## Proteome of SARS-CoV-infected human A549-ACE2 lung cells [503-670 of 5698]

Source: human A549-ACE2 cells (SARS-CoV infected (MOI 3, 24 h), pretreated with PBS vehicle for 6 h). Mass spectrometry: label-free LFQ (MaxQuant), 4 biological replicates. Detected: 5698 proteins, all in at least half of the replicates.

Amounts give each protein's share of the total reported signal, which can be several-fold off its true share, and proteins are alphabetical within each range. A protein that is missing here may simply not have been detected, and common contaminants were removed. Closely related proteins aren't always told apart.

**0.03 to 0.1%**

| symbol | protein |
| --- | --- |
| AARS1 | Alanine--tRNA ligase, cytoplasmic |
| ACTR3 | Actin-related protein 3 |
| AK2 | Adenylate kinase 2, mitochondrial |
| AKAP12 | A-kinase anchor protein 12 |
| APMAP | Adipocyte plasma membrane-associated protein |
| ARL6IP1 | ADP-ribosylation factor-like protein 6-interacting protein 1 |
| ASPH | Aspartyl/asparaginyl beta-hydroxylase |
| ATP2A2 | Sarcoplasmic/endoplasmic reticulum calcium ATPase 2 |
| BCAP31 | B-cell receptor-associated protein 31 |
| CAPN1 | Calpain-1 catalytic subunit |
| CAPZA1 | F-actin-capping protein subunit alpha-1 |
| CAPZA2 | F-actin-capping protein subunit alpha-2 |
| CAST | Calpastatin |
| CLPTM1 | Putative lipid scramblase CLPTM1 |
| COPA | Coatomer subunit alpha |
| CORO1C | Coronin-1C |
| COX5A | Cytochrome c oxidase subunit 5A, mitochondrial |
| CYB5A | Cytochrome b5 |
| DDX1 | ATP-dependent RNA helicase DDX1 |
| DDX17 | Probable ATP-dependent RNA helicase DDX17 |
| DDX21 | Nucleolar RNA helicase 2 |
| DDX6 | Probable ATP-dependent RNA helicase DDX6 |
| DPY30 | Protein dpy-30 homolog |
| DUT | Deoxyuridine 5'-triphosphate nucleotidohydrolase, mitochondrial |
| DYNC1H1 | Cytoplasmic dynein 1 heavy chain 1 |
| EFHD2 | EF-hand domain-containing protein D2 |
| EHD1 | EH domain-containing protein 1 |
| EIF2S1 | Eukaryotic translation initiation factor 2 subunit 1 |
| EIF3A | Eukaryotic translation initiation factor 3 subunit A |
| EIF3E | Eukaryotic translation initiation factor 3 subunit E |
| EIF3G | Eukaryotic translation initiation factor 3 subunit G |
| EIF3I | Eukaryotic translation initiation factor 3 subunit I |
| EIF3L | Eukaryotic translation initiation factor 3 subunit L |
| EIF4G1 | Eukaryotic translation initiation factor 4 gamma 1 |
| EIF5 | Eukaryotic translation initiation factor 5 |
| EIF6 | Eukaryotic translation initiation factor 6 |
| ELOC | Elongin-C |
| ERH | Enhancer of rudimentary homolog |
| FEN1 | Flap endonuclease 1 |
| G3BP2 | Ras GTPase-activating protein-binding protein 2 |
| GCLC | Glutamate--cysteine ligase catalytic subunit |
| GLG1 | Golgi apparatus protein 1 |
| GRHPR | Glyoxylate reductase/hydroxypyruvate reductase |
| HADHA | Trifunctional enzyme subunit alpha, mitochondrial |
| HADHB | Trifunctional enzyme subunit beta, mitochondrial |
| HPRT1 | Hypoxanthine-guanine phosphoribosyltransferase |
| HSD17B10 | 3-hydroxyacyl-CoA dehydrogenase type-2 |
| IDH3B | Isocitrate dehydrogenase [NAD] subunit beta, mitochondrial |
| ITGB6 | Integrin beta-6 |
| JPT2 | Jupiter microtubule associated homolog 2 |
| KHSRP | Far upstream element-binding protein 2 |
| KPNA2 | Importin subunit alpha-1 |
| LGMN | Legumain |
| LTA4H | Leukotriene A-4 hydrolase |
| MAP4 | Microtubule-associated protein 4 |
| MCM4 | DNA replication licensing factor MCM4 |
| MTHFD1 | C-1-tetrahydrofolate synthase, cytoplasmic |
| MYL12B/MYL12A/MYL9 | Myosin regulatory light chain 12B |
| NPEPPS | Puromycin-sensitive aminopeptidase |
| PAFAH1B2 | Platelet-activating factor acetylhydrolase IB subunit alpha2 |
| PCBD1 | Pterin-4-alpha-carbinolamine dehydratase |
| PDCD6IP | Programmed cell death 6-interacting protein |
| PFAS | Phosphoribosylformylglycinamidine synthase |
| PGRMC1 | Membrane-associated progesterone receptor component 1 |
| PLA2G4A | Cytosolic phospholipase A2 |
| PLIN3 | Perilipin-3 |
| PNP | Purine nucleoside phosphorylase |
| PRKDC | DNA-dependent protein kinase catalytic subunit |
| PRPF19 | Pre-mRNA-processing factor 19 |
| PRPS1 | Ribose-phosphate pyrophosphokinase 1 |
| PSAT1 | Phosphoserine aminotransferase |
| PSMB1 | Proteasome subunit beta type-1 |
| PSMB7 | Proteasome subunit beta type-7 |
| PSMC1 | 26S proteasome regulatory subunit 4 |
| PSMD4 | 26S proteasome non-ATPase regulatory subunit 4 |
| PSME1 | Proteasome activator complex subunit 1 |
| PYGB | Glycogen phosphorylase, brain form |
| RAB11B | Ras-related protein Rab-11B |
| RBBP4 | Histone-binding protein RBBP4 |
| RPA1 | Replication protein A 70 kDa DNA-binding subunit |
| RPL35A | Large ribosomal subunit protein eL33 |
| RPL38 | Large ribosomal subunit protein eL38 |
| RTCB | RNA-splicing ligase RtcB homolog |
| SERPINH1 | Serpin H1 |
| SF1 | Splicing factor 1 |
| SHMT2 | Serine hydroxymethyltransferase, mitochondrial |
| SLC1A5 | Neutral amino acid transporter B(0) |
| SLIRP | SRA stem-loop-interacting RNA-binding protein, mitochondrial |
| SMC2 | Structural maintenance of chromosomes protein 2 |
| SNRPA | U1 small nuclear ribonucleoprotein A |
| SNRPD2 | Small nuclear ribonucleoprotein Sm D2 |
| SNRPD3 | Small nuclear ribonucleoprotein Sm D3 |
| SNRPG/SNRPGP15 | Small nuclear ribonucleoprotein G |
| SRP9 | Signal recognition particle 9 kDa protein |
| SRSF1 | Serine/arginine-rich splicing factor 1 |
| STMN1 | Stathmin |
| TBCB | Tubulin-folding cofactor B |
| TMEM205 | Transmembrane protein 205 |
| TOMM20 | Mitochondrial import receptor subunit TOM20 homolog |
| TRIM47 | E3 ubiquitin-protein ligase TRIM47 |
| TXNDC5 | Thioredoxin domain-containing protein 5 |
| U2AF2 | Splicing factor U2AF 65 kDa subunit |
| UQCRC1 | Cytochrome b-c1 complex subunit 1, mitochondrial |
| VPS13C | Intermembrane lipid transfer protein VPS13C |
| VPS29 | Vacuolar protein sorting-associated protein 29 |
| XPO1 | Exportin-1 |

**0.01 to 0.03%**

| symbol | protein name |
| --- | --- |
| ADH5 | Alcohol dehydrogenase class-3 |
| AFDN | Afadin |
| APC | Adenomatous polyposis coli protein |
| ARF4 | ADP-ribosylation factor 4 |
| ARL8B | ADP-ribosylation factor-like protein 8B |
| ATP5PO | ATP synthase peripheral stalk subunit OSCP, mitochondrial |
| B2M | Beta-2-microglobulin |
| BUB3 | Mitotic checkpoint protein BUB3 |
| CASP8 | Caspase-8 |
| CSNK2A1/CSNK2A3 | Casein kinase II subunit alpha |
| CYC1 | Cytochrome c1, heme protein, mitochondrial |
| DLD | Dihydrolipoyl dehydrogenase, mitochondrial |
| DPP3 | Dipeptidyl peptidase 3 |
| EIF3H | Eukaryotic translation initiation factor 3 subunit H |
| EIF4B | Eukaryotic translation initiation factor 4B |
| EIF4H | Eukaryotic translation initiation factor 4H |
| FTL | Ferritin light chain |
| HDLBP | Vigilin |
| HMGB3 | High mobility group protein B3 |
| HNRNPUL1 | Heterogeneous nuclear ribonucleoprotein U-like protein 1 |
| HSPA2 | Heat shock-related 70 kDa protein 2 |
| IGF2BP1 | Insulin-like growth factor 2 mRNA-binding protein 1 |
| KARS1 | Lysine--tRNA ligase |
| LGALS3 | Galectin-3 |
| LMAN1 | Protein ERGIC-53 |
| MAPRE1 | Microtubule-associated protein RP/EB family member 1 |
| MCM5 | DNA replication licensing factor MCM5 |
| NAP1L4 | Nucleosome assembly protein 1-like 4 |
| NMT1 | Glycylpeptide N-tetradecanoyltransferase 1 |
| OTUB1 | Ubiquitin thioesterase OTUB1 |
| PAICS | Bifunctional phosphoribosylaminoimidazole carboxylase/phosphoribosylaminoimidazole succinocarboxamide synthetase |
| PDXK | Pyridoxal kinase |
| PELP1 | Proline-, glutamic acid- and leucine-rich protein 1 |
| POR | NADPH--cytochrome P450 reductase |
| PRMT1 | Protein arginine N-methyltransferase 1 |
| PRPF8 | Pre-mRNA-processing-splicing factor 8 |
| PSMA2 | Proteasome subunit alpha type-2 |
| PSMA3 | Proteasome subunit alpha type-3 |
| PSMC3 | 26S proteasome regulatory subunit 6A |
| PSMD11 | 26S proteasome non-ATPase regulatory subunit 11 |
| PSME3 | Proteasome activator complex subunit 3 |
| PTMS | Parathymosin |
| PYGL | Glycogen phosphorylase, liver form |
| RNH1 | Ribonuclease inhibitor |
| RTRAF | RNA transcription, translation and transport factor protein |
| RUVBL1 | RuvB-like 1 |
| SEPTIN2 | Septin-2 |
| SF3B1 | Splicing factor 3B subunit 1 |
| SLC38A2 | Sodium-coupled neutral amino acid symporter 2 |
| SNRNP70 | U1 small nuclear ribonucleoprotein 70 kDa |
| SNRPC | U1 small nuclear ribonucleoprotein C |
| SNU13 | NHP2-like protein 1 |
| SPG7 | Mitochondrial inner membrane m-AAA protease component paraplegin |
| SRSF4 | Serine/arginine-rich splicing factor 4 |
| STX4 | Syntaxin-4 |
| SUMO1 | Small ubiquitin-related modifier 1 |
| TBCA | Tubulin-specific chaperone A |
| TJP1 | Tight junction protein 1 |
| TMCO1 | Calcium load-activated calcium channel |
| TPD52L2 | Tumor protein D54 |
| UBQLN1 | Ubiquilin-1 |
| UGP2 | UTP--glucose-1-phosphate uridylyltransferase |